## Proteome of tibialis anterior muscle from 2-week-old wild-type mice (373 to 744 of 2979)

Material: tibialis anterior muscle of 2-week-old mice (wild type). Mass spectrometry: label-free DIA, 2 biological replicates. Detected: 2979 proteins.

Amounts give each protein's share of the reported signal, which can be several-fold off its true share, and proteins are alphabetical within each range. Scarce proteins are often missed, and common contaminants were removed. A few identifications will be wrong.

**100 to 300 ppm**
Gene	Accession	Protein name
Acot13	Q9CQR4	Acyl-coenzyme A thioesterase 13
Actn1	Q7TPR4	Alpha-actinin-1
Actn4	P57780	Alpha-actinin-4
Actr1b	Q8R5C5	Beta-centractin
Actr3	Q99JY9	Actin-related protein 3
Adipoq	Q60994	Adiponectin
Adsl	P54822	Adenylosuccinate lyase
Ahcy	P50247	Adenosylhomocysteinase
Aimp1	P31230	Aminoacyl tRNA synthase complex-interacting multifunctional protein 1
Akr1b10	G5E895	Aldo-keto reductase family 1, member B10 (aldose reductase)
Aldh2	P47738	Aldehyde dehydrogenase, mitochondrial
Aldh4a1	Q8CHT0	Delta-1-pyrroline-5-carboxylate dehydrogenase, mitochondrial
Aldh6a1	Q9EQ20	Methylmalonate-semialdehyde/malonate-semialdehyde dehydrogenase [acylating], mitochondrial
Anxa11	P97384	Annexin A11
Anxa3	O35639	Annexin A3
Apoa1	Q00623	Apolipoprotein A-I
Apool	Q78IK4	MICOS complex subunit Mic27
Arf3/Arf1/Arf2	P61205	ADP-ribosylation factor 3
Arpc4	P59999	Actin-related protein 2/3 complex subunit 4
Art3	Q8R2G4	Ecto-ADP-ribosyltransferase 3
Asph	Q8BSY0	Aspartyl/asparaginyl beta-hydroxylase
Aspn	Q99MQ4	Asporin
Atp1b1	P14094	Sodium/potassium-transporting ATPase subunit beta-1
Atp1b4	Q99ME6	Protein ATP1B4
Bgn	P28653	Biglycan
Bin1	O08539	Myc box-dependent-interacting protein 1
Blmh	Q8R016	Bleomycin hydrolase
Bsg	P18572	Basigin
Bzw2	Q91VK1	eIF5-mimic protein 1
C1qbp	O35658	Complement component 1 Q subcomponent-binding protein, mitochondrial
Cacng1	O70578	Voltage-dependent calcium channel gamma-1 subunit
Calr	P14211	Calreticulin
Camk2b	P28652	Calcium/calmodulin-dependent protein kinase type II subunit beta
Camk2g	Q923T9	Calcium/calmodulin-dependent protein kinase type II subunit gamma
Cand2	Q6ZQ73	Cullin-associated NEDD8-dissociated protein 2
Cap2	Q9CYT6	Adenylyl cyclase-associated protein 2
Capn1	O35350	Calpain-1 catalytic subunit
Capn2	O08529	Calpain-2 catalytic subunit
Carnmt1	Q80UY1	Carnosine N-methyltransferase
Cavin2	Q63918	Caveolae-associated protein 2
Cavin4	A2AMM0	Caveolae-associated protein 4
Cct2	P80314	T-complex protein 1 subunit beta
Cct3	P80318	T-complex protein 1 subunit gamma
Cct4	P80315	T-complex protein 1 subunit delta
Cct8	P42932	T-complex protein 1 subunit theta
Cdh13	Q9WTR5	Cadherin-13
Ces1c	P23953	Carboxylesterase 1C
Cfl1	P18760	Cofilin-1
Chchd2	Q9D1L0	Coiled-coil-helix-coiled-coil-helix domain-containing protein 2
Chchd3	Q9CRB9	MICOS complex subunit Mic19
Cisd1	Q91WS0	CDGSH iron-sulfur domain-containing protein 1
Ckb	Q04447	Creatine kinase B-type
Cmbl	Q8R1G2	Carboxymethylenebutenolidase homolog
Col12a1	Q60847	Collagen alpha-1(XII) chain
Col14a1	Q80X19	Collagen alpha-1(XIV) chain
Col15a1	O35206	Collagen alpha-1(XV) chain
Col4a2	P08122	Collagen alpha-2(IV) chain
Col5a1	O88207	Collagen alpha-1(V) chain
Col5a2	Q3U962	Collagen alpha-2(V) chain
Cops8	Q8VBV7	COP9 signalosome complex subunit 8
Coq10a	E9Q3H6	Coenzyme Q10A
Coq7	P97478	NADPH-dependent 3-demethoxyubiquinone 3-hydroxylase, mitochondrial
Coq9	Q8K1Z0	Ubiquinone biosynthesis protein COQ9, mitochondrial
Cox5a	P12787	Cytochrome c oxidase subunit 5A, mitochondrial
Cox5b	P19536	Cytochrome c oxidase subunit 5B, mitochondrial
Cox7a1	P56392	Cytochrome c oxidase subunit 7A1, mitochondrial
Cox7c	P17665	Cytochrome c oxidase subunit 7C, mitochondrial
Cse1l	Q9ERK4	Exportin-2
Ctsd	P18242	Cathepsin D
Cyb5r1	Q9DB73	NADH-cytochrome b5 reductase 1
Cyb5r3	Q9DCN2	NADH-cytochrome b5 reductase 3
Dars1	Q922B2	Aspartate--tRNA ligase, cytoplasmic
Ddb1	Q3U1J4	DNA damage-binding protein 1
Ddost	O54734	Dolichyl-diphosphooligosaccharide--protein glycosyltransferase 48 kDa subunit
Ddt	O35215	D-dopachrome decarboxylase
Ddx3x	Q62167	ATP-dependent RNA helicase DDX3X
Ddx5	Q61656	Probable ATP-dependent RNA helicase DDX5
Dmd	P11531	Dystrophin
Dnm1l	Q8K1M6	Dynamin-1-like protein
Dnpep	Q9Z2W0	Aspartyl aminopeptidase
Dpt	Q9QZZ6	Dermatopontin
Dpysl2	O08553	Dihydropyrimidinase-related protein 2
Dstn	Q9R0P5	Destrin
Ech1	O35459	Delta(3,5)-Delta(2,4)-dienoyl-CoA isomerase, mitochondrial
Eef1b	O70251	Elongation factor 1-beta
Eef1d	P57776	Elongation factor 1-delta
Ehd4	Q9EQP2	EH domain-containing protein 4
Eif2s3x	Q9Z0N1	Eukaryotic translation initiation factor 2 subunit 3, X-linked
Eif3a	P23116	Eukaryotic translation initiation factor 3 subunit A
Eif3j1/Eif3j2	Q3UGC7	Eukaryotic translation initiation factor 3 subunit J-A
Eif4a1	P60843	Eukaryotic initiation factor 4A-I
Eif4h	Q9WUK2	Eukaryotic translation initiation factor 4H
Elob	P62869	Elongin-B
Endog	O08600	Endonuclease G, mitochondrial
Epdr1	Q99M71	Mammalian ependymin-related protein 1
Eprs1	Q8CGC7	Bifunctional glutamate/proline--tRNA ligase
Esd	Q9R0P3	S-formylglutathione hydrolase
Fhl3	Q9R059	Four and a half LIM domains protein 3
Flna	Q8BTM8	Filamin-A
Fundc2	Q9D6K8	FUN14 domain-containing protein 2
Fxr1	Q61584	RNA-binding protein FXR1
Gamt	O35969	Guanidinoacetate N-methyltransferase
Gars1	Q9CZD3	Glycine--tRNA ligase
Glrx3	Q9CQM9	Glutaredoxin-3
Glud1	P26443	Glutamate dehydrogenase 1, mitochondrial
Gmpr	Q9DCZ1	GMP reductase 1
Gnai2	P08752	Guanine nucleotide-binding protein G(i) subunit alpha-2
Gnb2	P62880	Guanine nucleotide-binding protein G(I)/G(S)/G(T) subunit beta-2
Gpx3	P46412	Glutathione peroxidase 3
Gpx4	O70325	Phospholipid hydroperoxide glutathione peroxidase GPX4
Grhpr	Q91Z53	Glyoxylate reductase/hydroxypyruvate reductase
Gstm1	P10649	Glutathione S-transferase Mu 1
Gstm2	P15626	Glutathione S-transferase Mu 2
Gstm5	P48774	Glutathione S-transferase Mu 5
H2az1/H2az2	P0C0S6	Histone H2A.Z
Hibadh	Q99L13	3-hydroxyisobutyrate dehydrogenase, mitochondrial
Hk2	O08528	Hexokinase-2
Hnrnpa1	P49312	Heterogeneous nuclear ribonucleoprotein A1
Hnrnpd	Q60668	Heterogeneous nuclear ribonucleoprotein D0
Hnrnpu	Q8VEK3	Heterogeneous nuclear ribonucleoprotein U
Hrc	G5E8J6	Histidine-rich calcium-binding protein
Hsd17b10	O08756	3-hydroxyacyl-CoA dehydrogenase type-2
Hsp90b1	P08113	Endoplasmin
Hspa4	Q61316	Heat shock 70 kDa protein 4
Hspb7	P35385	Heat shock protein beta-7
Hspg2	Q05793	Basement membrane-specific heparan sulfate proteoglycan core protein
Itgb1	P09055	Integrin beta-1
Ivd	Q9JHI5	Isovaleryl-CoA dehydrogenase, mitochondrial
Jph1	Q9ET80	Junctophilin-1
Jph2	Q9ET78	Junctophilin-2
Kera	O35367	Keratocan
Khsrp	Q3U0V1	Far upstream element-binding protein 2
Klhl31	Q8BWA5	Kelch-like protein 31
Lama2	Q60675	Laminin subunit alpha-2
Lamb1	P02469	Laminin subunit beta-1
Ldhb	P16125	L-lactate dehydrogenase B chain
Lmcd1	Q8VEE1	LIM and cysteine-rich domains protein 1
Lmnb1	P14733	Lamin-B1
Lrpprc	Q6PB66	Leucine-rich PPR motif-containing protein, mitochondrial
Macroh2a1	Q9QZQ8	Core histone macro-H2A.1
Map4	P27546	Microtubule-associated protein 4
Mapk14	P47811	Mitogen-activated protein kinase 14
Mb	P04247	Myoglobin
Mif	P34884	Macrophage migration inhibitory factor
Mpc1	P63030	Mitochondrial pyruvate carrier 1
Mpi	Q924M7	Mannose-6-phosphate isomerase
Mpst	Q99J99	3-mercaptopyruvate sulfurtransferase
Mpz	P27573	Myelin protein P0
Mtatp8	P03930	ATP synthase F(0) complex subunit 8
Mtch2	Q791V5	Mitochondrial carrier homolog 2
Mtco1	P00397	Cytochrome c oxidase subunit 1
Myh9	Q8VDD5	Myosin-9
Myl10	Q62082	Myosin regulatory light chain 10
Myl12b	Q3THE2	Myosin regulatory light chain 12B
Myl4	P09541	Myosin light chain 4
Myl6	Q60605	Myosin light polypeptide 6
Myl6b	Q8CI43	Myosin light chain 6B
Myl9	Q9CQ19	Myosin regulatory light polypeptide 9
Myoz2	Q9JJW5	Myozenin-2
Myoz3	Q8R4E4	Myozenin-3
Mypn	Q5DTJ9	Myopalladin
Ncl	P09405	Nucleolin
Ndufa3	Q9CQ91	NADH dehydrogenase [ubiquinone] 1 alpha subcomplex subunit 3
Ndufa5	Q9CPP6	NADH dehydrogenase [ubiquinone] 1 alpha subcomplex subunit 5
Ndufa6	Q9CQZ5	NADH dehydrogenase [ubiquinone] 1 alpha subcomplex subunit 6
Ndufa7	Q9Z1P6	NADH dehydrogenase [ubiquinone] 1 alpha subcomplex subunit 7
Ndufb1	P0DN34	NADH dehydrogenase [ubiquinone] 1 beta subcomplex subunit 1
Ndufb4	Q9CQC7	NADH dehydrogenase [ubiquinone] 1 beta subcomplex subunit 4
Ndufb7	Q9CR61	NADH dehydrogenase [ubiquinone] 1 beta subcomplex subunit 7
Ndufc2	Q9CQ54	NADH dehydrogenase [ubiquinone] 1 subunit C2
Nme1	P15532	Nucleoside diphosphate kinase A
Nrap	Q80XB4	Nebulin-related-anchoring protein
Oat	P29758	Ornithine aminotransferase, mitochondrial
Ola1	Q9CZ30	Obg-like ATPase 1
Oxct1	Q9D0K2	Succinyl-CoA:3-ketoacid coenzyme A transferase 1, mitochondrial
Oxsr1	Q6P9R2	Serine/threonine-protein kinase OSR1
Pabpc1	P29341	Polyadenylate-binding protein 1
Pabpc4	Q6PHQ9	Polyadenylate-binding protein
Pacsin3	Q99JB8	Protein kinase C and casein kinase II substrate protein 3
Padi2	Q08642	Protein-arginine deiminase type-2
Paics	Q9DCL9	Bifunctional phosphoribosylaminoimidazole carboxylase/phosphoribosylaminoimidazole succinocarboxamide synthetase
Pbxip1	Q3TVI8	Pre-B-cell leukemia transcription factor-interacting protein 1
Pcbp1	P60335	Poly(rC)-binding protein 1
Pcbp2	Q61990	Poly(rC)-binding protein 2
Pcolce	Q61398	Procollagen C-endopeptidase enhancer 1
Pdhx	Q8BKZ9	Pyruvate dehydrogenase protein X component, mitochondrial
Pdia3	P27773	Protein disulfide-isomerase A3
Pdia6	Q922R8	Protein disulfide-isomerase A6
Pdk2	Q9JK42	[Pyruvate dehydrogenase (acetyl-transferring)] kinase isozyme 2, mitochondrial
Pfn2	Q9JJV2	Profilin-2
Pgm5	Q8BZF8	Phosphoglucomutase-like protein 5
Pgp	Q8CHP8	Glycerol-3-phosphate phosphatase
Phb2	O35129	Prohibitin-2
Phka1	P18826	Phosphorylase b kinase regulatory subunit alpha, skeletal muscle isoform
Phkg1	P07934	Phosphorylase b kinase gamma catalytic chain, skeletal muscle/heart isoform
Plin4	O88492	Perilipin-4
Plpbp	Q9Z2Y8	Pyridoxal phosphate homeostasis protein
Pmpca	Q9DC61	Mitochondrial-processing peptidase subunit alpha
Ppp1cb	P62141	Serine/threonine-protein phosphatase PP1-beta catalytic subunit
Ppp1r3a	Q99MR9	Protein phosphatase 1 regulatory subunit 3A
Ppp2ca	P63330	Serine/threonine-protein phosphatase 2A catalytic subunit alpha isoform
Ppp2r1a	Q76MZ3	Serine/threonine-protein phosphatase 2A 65 kDa regulatory subunit A alpha isoform
Ppp3ca	P63328	Protein phosphatase 3 catalytic subunit alpha
Ppp3r1	Q63810	Calcineurin subunit B type 1
Prdx6	O08709	Peroxiredoxin-6
Prep	Q9QUR6	Prolyl endopeptidase
Prkaca	P05132	cAMP-dependent protein kinase catalytic subunit alpha
Prkar1a	Q9DBC7	cAMP-dependent protein kinase type I-alpha regulatory subunit
Prkar2a	P12367	cAMP-dependent protein kinase type II-alpha regulatory subunit
Prmt1	Q9JIF0	Protein arginine N-methyltransferase 1
Prxl2b	Q9DB60	Prostamide/prostaglandin F synthase
Psma1	Q9R1P4	Proteasome subunit alpha type-1
Psma4	Q9R1P0	Proteasome subunit alpha type-4
Psma6	Q9QUM9	Proteasome subunit alpha type-6
Psma7	Q9Z2U0	Proteasome subunit alpha type-7
Psmb1	O09061	Proteasome subunit beta type-1
Psmb2	Q9R1P3	Proteasome subunit beta type-2
Psmb6	Q60692	Proteasome subunit beta type-6
Psmc1	P62192	26S proteasome regulatory subunit 4
Psmc2	P46471	26S proteasome regulatory subunit 7
Psmc3	O88685	26S proteasome regulatory subunit 6A
Psmc4	P54775	26S proteasome regulatory subunit 6B
Psmc6	P62334	26S proteasome regulatory subunit 10B
Psmd12	Q9D8W5	26S proteasome non-ATPase regulatory subunit 12
Psmd2	Q8VDM4	26S proteasome non-ATPase regulatory subunit 2
Psmd6	Q99JI4	26S proteasome non-ATPase regulatory subunit 6
Psmd7	P26516	26S proteasome non-ATPase regulatory subunit 7
Pygb	Q8CI94	Glycogen phosphorylase, brain form
Pzp	Q61838	Pregnancy zone protein
Qars1	Q8BML9	Glutamine--tRNA ligase
Qdpr	Q8BVI4	Dihydropteridine reductase
Rab11b	P46638	Ras-related protein Rab-11B
Rab18	P35293	Ras-related protein Rab-18
Rab1b	Q9D1G1	Ras-related protein Rab-1B
Rab2a	P53994	Ras-related protein Rab-2A
Rab5b	P61021	Ras-related protein Rab-5B
Rab7a	P51150	Ras-related protein Rab-7a
Rac1	P63001	Ras-related C3 botulinum toxin substrate 1
Ran	P62827	GTP-binding nuclear protein Ran
Rap1a	P62835	Ras-related protein Rap-1A
Rhoa	Q9QUI0	Transforming protein RhoA
Rmdn1	Q9DCV4	Regulator of microtubule dynamics protein 1
Rpl10	Q6ZWV3	Large ribosomal subunit protein uL16
Rpl10a	P53026	Large ribosomal subunit protein uL1
Rpl13a	P19253	Large ribosomal subunit protein uL13
Rpl15	Q9CZM2	Large ribosomal subunit protein eL15
Rpl17	Q9CPR4	Large ribosomal subunit protein uL22
Rpl18a	P62717	Large ribosomal subunit protein eL20
Rpl19	P84099	Large ribosomal subunit protein eL19
Rpl21	O09167	Large ribosomal subunit protein eL21
Rpl23a	P62751	Large ribosomal subunit protein uL23
Rpl28	P41105	Large ribosomal subunit protein eL28
Rpl32	P62911	Large ribosomal subunit protein eL32
Rpl34	Q9D1R9	Large ribosomal subunit protein eL34
Rpl35a	O55142	Large ribosomal subunit protein eL33
Rpl38	Q9JJI8	Large ribosomal subunit protein eL38
Rpl3l	E9PWZ3	Large ribosomal subunit protein uL3-like
Rpl5	P47962	Large ribosomal subunit protein uL18
Rpl9	P51410	Large ribosomal subunit protein uL6
Rplp2	P99027	Large ribosomal subunit protein P2
Rpn1	Q91YQ5	Dolichyl-diphosphooligosaccharide--protein glycosyltransferase subunit 1
Rps11	P62281	Small ribosomal subunit protein uS17
Rps12	P63323	Small ribosomal subunit protein eS12
Rps17	P63276	Small ribosomal subunit protein eS17
Rps23	P62267	Small ribosomal subunit protein uS12
Rps24	P62849	Small ribosomal subunit protein eS24
Sars1	P26638	Serine--tRNA ligase, cytoplasmic
Sdhd	Q9CXV1	Succinate dehydrogenase [ubiquinone] cytochrome b small subunit, mitochondrial
Sdr39u1	Q5M8N4	Epimerase family protein SDR39U1
Serbp1	Q9CY58	SERPINE1 mRNA-binding protein 1
Serpina1a/Serpina1c	P07758	Alpha-1-antitrypsin 1-1
Sgca	P82350	Alpha-sarcoglycan
Sgcd	P82347	Delta-sarcoglycan
Sh3bgr	Q9WUZ7	SH3 domain-binding glutamic acid-rich protein
Slc16a3	P57787	Monocarboxylate transporter 4
Slc25a20	Q9Z2Z6	Mitochondrial carnitine/acylcarnitine carrier protein
Slc2a4	P14142	Solute carrier family 2, facilitated glucose transporter member 4
Slc37a4	A0A1L1SUI3	Solute carrier family 37 (glucose-6-phosphate transporter), member 4
Smtnl2	Q8CI12	Smoothelin-like protein 2
Snrpd3	P62320	Small nuclear ribonucleoprotein Sm D3
Snrpe	P62305	Small nuclear ribonucleoprotein E
Snta1	Q61234	Alpha-1-syntrophin
Speg	Q62407	Striated muscle-specific serine/threonine-protein kinase
Spr	Q64105	Sepiapterin reductase
Sptan1	P16546	Spectrin alpha chain, non-erythrocytic 1
Sptbn1	Q62261	Spectrin beta chain, non-erythrocytic 1
Srsf4	Q8VE97	Serine/arginine-rich splicing factor 4
Ssr1	Q9CY50	Translocon-associated protein subunit alpha
Ssr4	Q62186	Translocon-associated protein subunit delta
Stac3	Q8BZ71	SH3 and cysteine-rich domain-containing protein 3
Stbd1	Q8C7E7	Starch-binding domain-containing protein 1
Stim1	P70302	Stromal interaction molecule 1
Stip1	Q60864	Stress-induced-phosphoprotein 1
Syncrip	Q7TMK9	Heterogeneous nuclear ribonucleoprotein Q
Synpo2l	Q8BWB1	Synaptopodin 2-like protein
Tagln2	Q9WVA4	Transgelin-2
Tcp1	P11983	T-complex protein 1 subunit alpha
Tecr	Q9CY27	Very-long-chain enoyl-CoA reductase
Tgm2	P21981	Protein-glutamine gamma-glutamyltransferase 2
Tmod1	P49813	Tropomodulin-1
Tnni1	Q9WUZ5	Troponin I, slow skeletal muscle
Tpm4	Q6IRU2	Tropomyosin alpha-4 chain
Tppp3	Q9CRB6	Tubulin polymerization-promoting protein family member 3
Trdn	E9Q9K5	Triadin
Trim54	Q9ERP3	Tripartite motif-containing protein 54
Tubb5	P99024	Tubulin beta-5 chain
Txn	P10639	Thioredoxin
Txnl1	Q8CDN6	Thioredoxin-like protein 1
Ube2d3	P61079	Ubiquitin-conjugating enzyme E2 D3
Ube2k	P61087	Ubiquitin-conjugating enzyme E2 K
Ube2l3	P68037	Ubiquitin-conjugating enzyme E2 L3
Ube2m	P61082	NEDD8-conjugating enzyme Ubc12
Unc45b	Q8CGY6	Protein unc-45 homolog B
Uqcrh	P99028	Cytochrome b-c1 complex subunit 6, mitochondrial
Usp5	P56399	Ubiquitin carboxyl-terminal hydrolase 5
Vapb	Q9QY76	Vesicle-associated membrane protein-associated protein B
Vcl	Q64727	Vinculin
Yif1b	Q9CX30	Protein YIF1B
Ywhaz	P63101	14-3-3 protein zeta/delta

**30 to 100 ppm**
Gene	Accession	Name
Actr2	P61161	Actin-related protein 2
Agpat3	Q9D517	1-acyl-sn-glycerol-3-phosphate acyltransferase gamma
Ahsg	P29699	Alpha-2-HS-glycoprotein
Akr7a2	Q8CG76	Aflatoxin B1 aldehyde reductase member 2
Ap2a2	P17427	AP-2 complex subunit alpha-2
Auh	Q9JLZ3	Methylglutaconyl-CoA hydratase, mitochondrial
Bag3	Q9JLV1	BAG family molecular chaperone regulator 3
Calu	O35887	Calumenin
Canx	P35564	Calnexin
Cbr1	P48758	Carbonyl reductase [NADPH] 1
Cct7	P80313	T-complex protein 1 subunit eta
Cdc42	P60766	Cell division control protein 42 homolog
Cmya5	Q70KF4	Cardiomyopathy-associated protein 5
Col3a1	P08121	Collagen alpha-1(III) chain
Cops3	O88543	COP9 signalosome complex subunit 3
Crip1	P63254	Cysteine-rich protein 1
Ddx39b	Q9Z1N5	Spliceosome RNA helicase Ddx39b
Derl1	Q99J56	Derlin-1
Eif3c	Q8R1B4	Eukaryotic translation initiation factor 3 subunit C
Eif3l	Q8QZY1	Eukaryotic translation initiation factor 3 subunit L
Eif4g1	Q6NZJ6	Eukaryotic translation initiation factor 4 gamma 1
Fbln5	Q9WVH9	Fibulin-5
Fermt2	Q8CIB5	Fermitin family homolog 2
Hmgb1	P63158	High mobility group protein B1
Hspb8	Q9JK92	Heat shock protein beta-8
Kpnb1	P70168	Importin subunit beta-1
Mcpt4	P21812	Mast cell protease 4
mt-Nd2	P03893	NADH-ubiquinone oxidoreductase chain 2
Mtnd4	P03911	NADH-ubiquinone oxidoreductase chain 4
Npepps	Q11011	Puromycin-sensitive aminopeptidase
Pcca	Q91ZA3	Propionyl-CoA carboxylase alpha chain, mitochondrial
Pcmt1	P23506	Protein-L-isoaspartate(D-aspartate) O-methyltransferase
Pdlim1	O70400	PDZ and LIM domain protein 1
Pgam1	Q9DBJ1	Phosphoglycerate mutase 1
Phkb	Q7TSH2	Phosphorylase b kinase regulatory subunit beta
Psma3	O70435	Proteasome subunit alpha type-3
Psmb5	O55234	Proteasome subunit beta type-5
Psmd1	Q3TXS7	26S proteasome non-ATPase regulatory subunit 1
Psmd11	Q8BG32	26S proteasome non-ATPase regulatory subunit 11
Rars1	Q9D0I9	Arginine--tRNA ligase, cytoplasmic
Rpl36a	P83882	Large ribosomal subunit protein eL42
Sec61b	Q9CQS8	Protein transport protein Sec61 subunit beta
Selenbp1	P17563	Methanethiol oxidase
Serpinb6	Q60854	Serpin B6
Slc41a3	Q921R8	Solute carrier family 41 member 3
Sptb	P15508	Spectrin beta chain, erythrocytic
Stat5b	P42232	Signal transducer and activator of transcription 5B
Tln1	P26039	Talin-1
Tmem14c	Q9CQN6	Transmembrane protein 14C
Tnnt1	O88346	Troponin T, slow skeletal muscle
Trap1	Q9CQN1	Heat shock protein 75 kDa, mitochondrial
Ttr	P07309	Transthyretin
Vps35	Q9EQH3	Vacuolar protein sorting-associated protein 35